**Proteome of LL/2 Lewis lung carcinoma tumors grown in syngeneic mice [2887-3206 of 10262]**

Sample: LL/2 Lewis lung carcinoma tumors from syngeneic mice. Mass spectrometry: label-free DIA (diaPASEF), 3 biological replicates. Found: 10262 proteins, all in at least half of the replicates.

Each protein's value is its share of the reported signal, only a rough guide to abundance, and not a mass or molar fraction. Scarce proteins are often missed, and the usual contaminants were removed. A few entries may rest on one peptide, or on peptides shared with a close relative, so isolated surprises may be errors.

2887. Mrps31 Small ribosomal subunit protein mS31: 46 ppm
2888. Nudt16l1 Tudor-interacting repair regulator protein: 46 ppm
2889. Plg Plasminogen: 46 ppm
2890. Ormdl2 ORM1-like protein 2: 46 ppm
2891. Tmem161b Transmembrane protein 161B: 46 ppm
2892. C4b Complement C4-B: 46 ppm
2893. Mrps24 Small ribosomal subunit protein uS3m: 46 ppm
2894. Wbp11 WW domain-binding protein 11: 46 ppm
2895. Clcc1 Chloride channel CLIC-like protein 1: 46 ppm
2896. Galk2 N-acetylgalactosamine kinase: 46 ppm
2897. Psmb5 Proteasome subunit beta type-5: 46 ppm
2898. Man1b1 Endoplasmic reticulum mannosyl-oligosaccharide 1,2-alpha-mannosidase: 46 ppm
2899. Anapc4 Anaphase-promoting complex subunit 4: 46 ppm
2900. Gstt1 Glutathione S-transferase theta-1: 46 ppm
2901. Tmem160 Transmembrane protein 160: 46 ppm
2902. Mrps21 Small ribosomal subunit protein bS21m: 46 ppm
2903. Nt5dc3 5'-nucleotidase domain-containing protein 3: 46 ppm
2904. Atl2 Atlastin-2: 46 ppm
2905. Msi2 RNA-binding protein Musashi homolog 2: 46 ppm
2906. Ppp6r3 Serine/threonine-protein phosphatase 6 regulatory subunit 3: 46 ppm
2907. Atp6v1d V-type proton ATPase subunit D: 46 ppm
2908. Slc22a16 Solute carrier family 22 member 16: 46 ppm
2909. Slc25a21 Mitochondrial 2-oxodicarboxylate carrier: 46 ppm
2910. Dctpp1 dCTP pyrophosphatase 1: 46 ppm
2911. Rbm26 RNA-binding protein 26: 46 ppm
2912. Ube2g2 Ubiquitin-conjugating enzyme E2 G2: 46 ppm
2913. Chst14 Carbohydrate sulfotransferase 14: 46 ppm
2914. Trappc3 Trafficking protein particle complex subunit 3: 46 ppm
2915. Tmsb10 Thymosin beta-10: 46 ppm
2916. Rbm10 RNA-binding protein 10: 46 ppm
2917. Pcyox1l Prenylcysteine oxidase 1-like: 46 ppm
2918. Pals2 Protein PALS2: 46 ppm
2919. Tprg1l Tumor protein p63-regulated gene 1-like protein: 46 ppm
2920. Polr2d DNA-directed RNA polymerase II subunit RPB4: 46 ppm
2921. Supv3l1 ATP-dependent RNA helicase SUPV3L1, mitochondrial: 46 ppm
2922. Pdap1 28 kDa heat- and acid-stable phosphoprotein: 46 ppm
2923. Zpr1 Zinc finger protein ZPR1: 46 ppm
2924. Gmppa Mannose-1-phosphate guanylyltransferase regulatory subunit alpha: 46 ppm
2925. Ube3c Ubiquitin-protein ligase E3C: 46 ppm
2926. Ints11 Integrator complex subunit 11: 46 ppm
2927. Armt1 Damage-control phosphatase ARMT1: 46 ppm
2928. Cdc73 Parafibromin: 46 ppm
2929. Arap1 Arf-GAP with Rho-GAP domain, ANK repeat and PH domain-containing protein 1: 46 ppm
2930. Cpd Carboxypeptidase D: 46 ppm
2931. Ufsp2 Ufm1-specific protease 2: 45 ppm
2932. Ppwd1 Peptidylprolyl isomerase domain and WD repeat-containing protein 1: 45 ppm
2933. Ddx54 ATP-dependent RNA helicase DDX54: 45 ppm
2934. Eed Polycomb protein EED: 45 ppm
2935. Tmem209 Transmembrane protein 209: 45 ppm
2936. Pea15 Astrocytic phosphoprotein PEA-15: 45 ppm
2937. Asl Argininosuccinate lyase: 45 ppm
2938. Cenpe Centromere-associated protein E: 45 ppm
2939. Rigi Antiviral innate immune response receptor RIG-I: 45 ppm
2940. Actr1b Beta-centractin: 45 ppm
2941. Qpctl Glutaminyl-peptide cyclotransferase-like protein: 45 ppm
2942. Zw10 Centromere/kinetochore protein zw10 homolog: 45 ppm
2943. Trim25 E3 ubiquitin/ISG15 ligase TRIM25: 45 ppm
2944. Psmb7 Proteasome subunit beta type-7: 45 ppm
2945. Brk1 Protein BRICK1: 45 ppm
2946. Tmem30a Cell cycle control protein 50A: 45 ppm
2947. Marcks Myristoylated alanine-rich C-kinase substrate: 45 ppm
2948. Myo18a Unconventional myosin-XVIIIa: 45 ppm
2949. Aldh7a1 Alpha-aminoadipic semialdehyde dehydrogenase: 45 ppm
2950. Cryzl1 Quinone oxidoreductase-like protein 1: 45 ppm
2951. Dennd10 DENN domain-containing protein 10: 45 ppm
2952. Peak1 Inactive tyrosine-protein kinase PEAK1: 45 ppm
2953. Herc4 Probable E3 ubiquitin-protein ligase HERC4: 45 ppm
2954. Ssu72 RNA polymerase II subunit A C-terminal domain phosphatase SSU72: 45 ppm
2955. Vps45 Vacuolar protein sorting-associated protein 45: 45 ppm
2956. Epb41l1 Band 4.1-like protein 1: 45 ppm
2957. Slc28a2 Sodium/nucleoside cotransporter 2: 45 ppm
2958. Fndc3b Fibronectin type III domain-containing protein 3B: 45 ppm
2959. Cpsf4 Cleavage and polyadenylation specificity factor subunit 4: 45 ppm
2960. Mrps2 Small ribosomal subunit protein uS2m: 45 ppm
2961. Uhrf1 E3 ubiquitin-protein ligase UHRF1: 45 ppm
2962. Lamtor5 Ragulator complex protein LAMTOR5: 45 ppm
2963. Brf2 Transcription factor IIIB 50 kDa subunit: 45 ppm
2964. P2rx7 P2X purinoceptor 7: 45 ppm
2965. Ube3a Ubiquitin-protein ligase E3A: 45 ppm
2966. Cpne2 Copine-2: 45 ppm
2967. Dhx36 ATP-dependent DNA/RNA helicase DHX36: 44 ppm
2968. Fto Alpha-ketoglutarate-dependent dioxygenase FTO: 44 ppm
2969. Paf1 RNA polymerase II-associated factor 1 homolog: 44 ppm
2970. Acot13 Acyl-coenzyme A thioesterase 13: 44 ppm
2971. Elmo1 Engulfment and cell motility protein 1: 44 ppm
2972. Pcyt2 Ethanolamine-phosphate cytidylyltransferase: 44 ppm
2973. Apobr Apolipoprotein B receptor: 44 ppm
2974. Kiaa2013 Uncharacterized protein KIAA2013: 44 ppm
2975. Trpv2 Transient receptor potential cation channel subfamily V member 2: 44 ppm
2976. Adissp Adipose-secreted signaling protein: 44 ppm
2977. Prickle1 Prickle-like protein 1: 44 ppm
2978. Aldh16a1 Aldehyde dehydrogenase family 16 member A1: 44 ppm
2979. Dpagt1 UDP-N-acetylglucosamine--dolichyl-phosphate N-acetylglucosaminephosphotransferase: 44 ppm
2980. Phip PH-interacting protein: 44 ppm
2981. Pcbd1 Pterin-4-alpha-carbinolamine dehydratase: 44 ppm
2982. Nt5c3b 7-methylguanosine phosphate-specific 5'-nucleotidase: 44 ppm
2983. Apip Methylthioribulose-1-phosphate dehydratase: 44 ppm
2984. Myo9a Unconventional myosin-IXa: 44 ppm
2985. Srrm1 Serine/arginine repetitive matrix protein 1: 44 ppm
2986. Arl6ip1 ADP-ribosylation factor-like protein 6-interacting protein 1: 44 ppm
2987. Adk Adenosine kinase: 44 ppm
2988. Ddx49 Probable ATP-dependent RNA helicase DDX49: 44 ppm
2989. Pycard Apoptosis-associated speck-like protein containing a CARD: 44 ppm
2990. Mycbp2 E3 ubiquitin-protein ligase MYCBP2: 44 ppm
2991. Stau1 Double-stranded RNA-binding protein Staufen homolog 1: 44 ppm
2992. Psme4 Proteasome activator complex subunit 4: 44 ppm
2993. Vwa8 von Willebrand factor A domain-containing protein 8: 44 ppm
2994. Ssna1 Microtubule nucleation factor SSNA1: 44 ppm
2995. Ormdl1 ORM1-like protein 1: 44 ppm
2996. Ranbp9 Ran-binding protein 9: 44 ppm
2997. Pdpr Pyruvate dehydrogenase phosphatase regulatory subunit, mitochondrial: 44 ppm
2998. Mtnd4 NADH-ubiquinone oxidoreductase chain 4: 44 ppm
2999. Ctsl Procathepsin L: 44 ppm
3000. Eogt EGF domain-specific O-linked N-acetylglucosamine transferase: 44 ppm
3001. P03987 Ig gamma-3 chain C region: 44 ppm
3002. Acox1 Peroxisomal acyl-coenzyme A oxidase 1: 44 ppm
3003. Pla2g15 Lysosomal phospholipase A and acyltransferase: 43 ppm
3004. Slc39a10 Zinc transporter ZIP10: 43 ppm
3005. Svil Supervillin: 43 ppm
3006. Ctsg Cathepsin G: 43 ppm
3007. Gtf2f2 General transcription factor IIF subunit 2: 43 ppm
3008. Cul4b Cullin-4B: 43 ppm
3009. Dock2 Dedicator of cytokinesis protein 2: 43 ppm
3010. Iah1 Isoamyl acetate-hydrolyzing esterase 1 homolog: 43 ppm
3011. Spryd7 SPRY domain-containing protein 7: 43 ppm
3012. Wdr45b WD repeat domain phosphoinositide-interacting protein 3: 43 ppm
3013. Hbb-b2 Hemoglobin subunit beta-2: 43 ppm
3014. Cbr3 Carbonyl reductase [NADPH] 3: 43 ppm
3015. Stk4 Serine/threonine-protein kinase 4: 43 ppm
3016. Ugt1a6 UDP-glucuronosyltransferase 1A6: 43 ppm
3017. Gsta3 Glutathione S-transferase A3: 43 ppm
3018. Crtap Cartilage-associated protein: 43 ppm
3019. Eif2d Eukaryotic translation initiation factor 2D: 43 ppm
3020. Nfic Nuclear factor 1 C-type: 43 ppm
3021. Shc1 SHC-transforming protein 1: 43 ppm
3022. Coq9 Ubiquinone biosynthesis protein COQ9, mitochondrial: 43 ppm
3023. Ppig Peptidyl-prolyl cis-trans isomerase G: 43 ppm
3024. Gyg1 Glycogenin-1: 43 ppm
3025. Alg12 Dol-P-Man:Man(7)GlcNAc(2)-PP-Dol alpha-1,6-mannosyltransferase: 43 ppm
3026. Cops6 COP9 signalosome complex subunit 6: 43 ppm
3027. Arfgap1 ADP-ribosylation factor GTPase-activating protein 1: 43 ppm
3028. Rpp40 Ribonuclease P protein subunit p40: 43 ppm
3029. Pym1 Partner of Y14 and mago: 43 ppm
3030. Cfh Complement factor H: 43 ppm
3031. Serpina1c Alpha-1-antitrypsin 1-3: 43 ppm
3032. Serpina3m Serine protease inhibitor A3M: 43 ppm
3033. Cers6 Ceramide synthase 6: 43 ppm
3034. Prpf31 U4/U6 small nuclear ribonucleoprotein Prp31: 43 ppm
3035. Mmp14 Matrix metalloproteinase-14: 43 ppm
3036. RO60 RNA-binding protein Ro60: 43 ppm
3037. Acsf2 Medium-chain acyl-CoA ligase ACSF2, mitochondrial: 43 ppm
3038. Lrrfip1 Leucine-rich repeat flightless-interacting protein 1: 43 ppm
3039. Alg9 Alpha-1,2-mannosyltransferase ALG9: 43 ppm
3040. Plbd2 Putative phospholipase B-like 2: 43 ppm
3041. Lig1 DNA ligase 1: 43 ppm
3042. Ndufaf3 NADH dehydrogenase [ubiquinone] 1 alpha subcomplex assembly factor 3: 43 ppm
3043. Stx5 Syntaxin-5: 43 ppm
3044. Gnl3 Guanine nucleotide-binding protein-like 3: 43 ppm
3045. Klc4 Kinesin light chain 4: 43 ppm
3046. Dnajc19 Mitochondrial import inner membrane translocase subunit TIM14: 43 ppm
3047. Ubl3 Ubiquitin-like protein 3: 43 ppm
3048. Bcl2l13 Bcl-2-like protein 13: 43 ppm
3049. Afdn Afadin: 43 ppm
3050. Dhcr24 Delta(24)-sterol reductase: 43 ppm
3051. Epb41l3 Band 4.1-like protein 3: 43 ppm
3052. Use1 Vesicle transport protein USE1: 43 ppm
3053. Vps13c Intermembrane lipid transfer protein VPS13C: 43 ppm
3054. Ppp6c Serine/threonine-protein phosphatase 6 catalytic subunit: 43 ppm
3055. H2-Q7 H-2 class I histocompatibility antigen, Q7 alpha chain: 42 ppm
3056. Max Protein max: 42 ppm
3057. Trim47 E3 ubiquitin-protein ligase TRIM47: 42 ppm
3058. Adi1 Acireductone dioxygenase: 42 ppm
3059. Pik3r4 Phosphoinositide 3-kinase regulatory subunit 4: 42 ppm
3060. Aurkb Aurora kinase B: 42 ppm
3061. Htatsf1 17S U2 SnRNP complex component HTATSF1: 42 ppm
3062. Unc119b Protein unc-119 homolog B: 42 ppm
3063. Kras GTPase KRas: 42 ppm
3064. Gsk3b Glycogen synthase kinase-3 beta: 42 ppm
3065. Ublcp1 Ubiquitin-like domain-containing CTD phosphatase 1: 42 ppm
3066. Elp2 Elongator complex protein 2: 42 ppm
3067. Arhgef6 Rho guanine nucleotide exchange factor 6: 42 ppm
3068. Bola1 BolA-like protein 1: 42 ppm
3069. Pin1 Peptidyl-prolyl cis-trans isomerase NIMA-interacting 1: 42 ppm
3070. Arln Sarcoplasmic/endoplasmic reticulum calcium ATPase regulator ARLN: 42 ppm
3071. Dtx3l E3 ubiquitin-protein ligase DTX3L: 42 ppm
3072. Znfx1 NFX1-type zinc finger-containing protein 1: 42 ppm
3073. Bckdha 2-oxoisovalerate dehydrogenase subunit alpha, mitochondrial: 42 ppm
3074. Nudt3 Diphosphoinositol polyphosphate phosphohydrolase 1: 42 ppm
3075. S100a16 Protein S100-A16: 42 ppm
3076. Pigb GPI alpha-1,2-mannosyltransferase 3: 42 ppm
3077. Chaf1b Chromatin assembly factor 1 subunit B: 42 ppm
3078. Chtop Chromatin target of PRMT1 protein: 42 ppm
3079. Ddx50 ATP-dependent RNA helicase DDX50: 42 ppm
3080. Vps33a Vacuolar protein sorting-associated protein 33A: 42 ppm
3081. Tmem9b Transmembrane protein 9B: 42 ppm
3082. Ncald Neurocalcin-delta: 42 ppm
3083. Nubp1 Cytosolic Fe-S cluster assembly factor NUBP1: 42 ppm
3084. Gopc Golgi-associated PDZ and coiled-coil motif-containing protein: 42 ppm
3085. Noa1 Nitric oxide-associated protein 1: 42 ppm
3086. Daam1 Disheveled-associated activator of morphogenesis 1: 42 ppm
3087. Rbm5 RNA-binding protein 5: 42 ppm
3088. C5ar1 C5a anaphylatoxin chemotactic receptor 1: 42 ppm
3089. Chmp5 Charged multivesicular body protein 5: 42 ppm
3090. Creb1 Cyclic AMP-responsive element-binding protein 1: 42 ppm
3091. Mtcl2 Microtubule cross-linking factor 2: 42 ppm
3092. Rdh14 Retinol dehydrogenase 14: 42 ppm
3093. Csnk2a2 Casein kinase II subunit alpha': 42 ppm
3094. Cemip2 Cell surface hyaluronidase: 42 ppm
3095. Lyrm2 LYR motif-containing protein 2: 42 ppm
3096. Klrg2 Killer cell lectin-like receptor subfamily G member 2: 42 ppm
3097. Selenos Selenoprotein S: 42 ppm
3098. Jtb Protein JTB: 42 ppm
3099. Nubpl Iron-sulfur cluster transfer protein NUBPL: 42 ppm
3100. Stard3nl STARD3 N-terminal-like protein: 42 ppm
3101. Chordc1 Cysteine and histidine-rich domain-containing protein 1: 42 ppm
3102. Itga1 Integrin alpha-1: 42 ppm
3103. Mrpl44 Large ribosomal subunit protein mL44: 42 ppm
3104. Dcaf1 DDB1- and CUL4-associated factor 1: 42 ppm
3105. Ppp1r9b Neurabin-2: 42 ppm
3106. Kif4 Chromosome-associated kinesin KIF4: 42 ppm
3107. Mtif2 Translation initiation factor IF-2, mitochondrial: 42 ppm
3108. Tnc Tenascin: 42 ppm
3109. Pnpla8 Calcium-independent phospholipase A2-gamma: 42 ppm
3110. Guk1 Guanylate kinase: 41 ppm
3111. Hectd1 E3 ubiquitin-protein ligase HECTD1: 41 ppm
3112. Icam1 Intercellular adhesion molecule 1: 41 ppm
3113. Dnajb6 DnaJ homolog subfamily B member 6: 41 ppm
3114. Ciao1 Probable cytosolic iron-sulfur protein assembly protein CIAO1: 41 ppm
3115. Gbp6 Guanylate-binding protein 6: 41 ppm
3116. Cenpa Histone H3-like centromeric protein A: 41 ppm
3117. Cnnm3 Metal transporter CNNM3: 41 ppm
3118. Nrbp1 Nuclear receptor-binding protein: 41 ppm
3119. IntS13 Integrator complex subunit 13: 41 ppm
3120. Lrrc8c Volume-regulated anion channel subunit LRRC8C: 41 ppm
3121. Mapk10 Mitogen-activated protein kinase 10: 41 ppm
3122. Ube2e1 Ubiquitin-conjugating enzyme E2 E1: 41 ppm
3123. Mettl16 RNA N(6)-adenosine-methyltransferase METTL16: 41 ppm
3124. Pak1ip1 p21-activated protein kinase-interacting protein 1: 41 ppm
3125. Cmss1 Protein CMSS1: 41 ppm
3126. Phax Phosphorylated adapter RNA export protein: 41 ppm
3127. Btf3 Transcription factor BTF3: 41 ppm
3128. Pip4k2c Phosphatidylinositol 5-phosphate 4-kinase type-2 gamma: 41 ppm
3129. Ndufaf1 Complex I intermediate-associated protein 30, mitochondrial: 41 ppm
3130. Ecsit Evolutionarily conserved signaling intermediate in Toll pathway, mitochondrial: 41 ppm
3131. Clns1a Methylosome subunit pICln: 41 ppm
3132. Sumo1 Small ubiquitin-related modifier 1: 41 ppm
3133. Osbpl11 Oxysterol-binding protein-related protein 11: 41 ppm
3134. Birc6 Dual E2 ubiquitin-conjugating enzyme/E3 ubiquitin-protein ligase BIRC6: 41 ppm
3135. Amdhd2 N-acetylglucosamine-6-phosphate deacetylase: 41 ppm
3136. Ifi205a Interferon-activable protein 205-A: 41 ppm
3137. Clgn Calmegin: 41 ppm
3138. Qdpr Dihydropteridine reductase: 41 ppm
3139. Enoph1 Enolase-phosphatase E1: 41 ppm
3140. Ndufaf7 Protein arginine methyltransferase NDUFAF7, mitochondrial: 41 ppm
3141. Pold1 DNA polymerase delta catalytic subunit: 41 ppm
3142. Snapin SNARE-associated protein Snapin: 41 ppm
3143. Trappc4 Trafficking protein particle complex subunit 4: 41 ppm
3144. Mrpl3 Large ribosomal subunit protein uL3m: 41 ppm
3145. Vps11 Vacuolar protein sorting-associated protein 11 homolog: 41 ppm
3146. Dhrs3 Short-chain dehydrogenase/reductase 3: 41 ppm
3147. Anln Anillin: 41 ppm
3148. Gmpr2 GMP reductase 2: 41 ppm
3149. Srgap2 SLIT-ROBO Rho GTPase-activating protein 2: 41 ppm
3150. Tax1bp3 Tax1-binding protein 3: 41 ppm
3151. Ints1 Integrator complex subunit 1: 41 ppm
3152. Fads1 Acyl-CoA (8-3)-desaturase: 41 ppm
3153. Prim2 DNA primase large subunit: 41 ppm
3154. Parp9 Protein mono-ADP-ribosyltransferase PARP9: 41 ppm
3155. Ints14 Integrator complex subunit 14: 41 ppm
3156. Cyth1 Cytohesin-1: 41 ppm
3157. Reep4 Receptor expression-enhancing protein 4: 41 ppm
3158. Bub1b Mitotic checkpoint serine/threonine-protein kinase BUB1 beta: 41 ppm
3159. Pusl1 tRNA pseudouridine synthase-like 1: 41 ppm
3160. Mars2 Methionine--tRNA ligase, mitochondrial: 40 ppm
3161. Abitram Protein Abitram: 40 ppm
3162. Brd4 Bromodomain-containing protein 4: 40 ppm
3163. Setd7 Histone-lysine N-methyltransferase SETD7: 40 ppm
3164. Epb42 Protein 4.2: 40 ppm
3165. Commd2 COMM domain-containing protein 2: 40 ppm
3166. Syap1 Synapse-associated protein 1: 40 ppm
3167. Ppp2r5a Serine/threonine-protein phosphatase 2A 56 kDa regulatory subunit alpha isoform: 40 ppm
3168. Kyat3 Kynurenine--oxoglutarate transaminase 3: 40 ppm
3169. Nfyb Nuclear transcription factor Y subunit beta: 40 ppm
3170. Rab33b Ras-related protein Rab-33B: 40 ppm
3171. Tes Testin: 40 ppm
3172. Mfap1a/Mfap1b Microfibrillar-associated protein 1A: 40 ppm
3173. Adat1 tRNA-specific adenosine deaminase 1: 40 ppm
3174. Supt4h1a/Supt4h1b Transcription elongation factor SPT4-A: 40 ppm
3175. Nars2 Asparaginyl-tRNA synthetase: 40 ppm
3176. Akr1b7 Aldo-keto reductase family 1 member B7: 40 ppm
3177. Wdhd1 WD repeat and HMG-box DNA-binding protein 1: 40 ppm
3178. Fnta Protein farnesyltransferase/geranylgeranyltransferase type-1 subunit alpha: 40 ppm
3179. Ncaph Condensin complex subunit 2: 40 ppm
3180. Gga1 ADP-ribosylation factor-binding protein GGA1: 40 ppm
3181. Psmg1 Proteasome assembly chaperone 1: 40 ppm
3182. Atg3 Ubiquitin-like-conjugating enzyme ATG3: 40 ppm
3183. Gak Cyclin-G-associated kinase: 40 ppm
3184. Polr2i DNA-directed RNA polymerase II subunit RPB9: 40 ppm
3185. Tmem70 Transmembrane protein 70, mitochondrial: 40 ppm
3186. Hsdl2 Hydroxysteroid dehydrogenase-like protein 2: 40 ppm
3187. Ctbp2 C-terminal-binding protein 2: 40 ppm
3188. Ppp4r3a Serine/threonine-protein phosphatase 4 regulatory subunit 3A: 40 ppm
3189. Mrps16 Small ribosomal subunit protein bS16m: 40 ppm
3190. Pgm3 Phosphoacetylglucosamine mutase: 40 ppm
3191. Ngdn Neuroguidin: 40 ppm
3192. Ubfd1 Ubiquitin domain-containing protein UBFD1: 40 ppm
3193. Pomgnt2 Protein O-linked-mannose beta-1,4-N-acetylglucosaminyltransferase 2: 40 ppm
3194. Tmem176b Transmembrane protein 176B: 40 ppm
3195. Taco1 Translational activator of cytochrome c oxidase 1: 40 ppm
3196. Igf2bp3 Insulin-like growth factor 2 mRNA-binding protein 3: 40 ppm
3197. Col1a2 Collagen alpha-2(I) chain: 40 ppm
3198. Polr2j DNA-directed RNA polymerase II subunit RPB11: 40 ppm
3199. Pus7 Pseudouridylate synthase 7 homolog: 40 ppm
3200. Ociad2 OCIA domain-containing protein 2: 40 ppm
3201. Fcho2 F-BAR domain only protein 2: 40 ppm
3202. Ring1 E3 ubiquitin-protein ligase RING1: 40 ppm
3203. Bet1 BET1 homolog: 40 ppm
3204. Sh3glb2 Endophilin-B2: 40 ppm
3205. Trip10 Cdc42-interacting protein 4: 39 ppm
3206. Slc7a5 Large neutral amino acids transporter small subunit 1: 39 ppm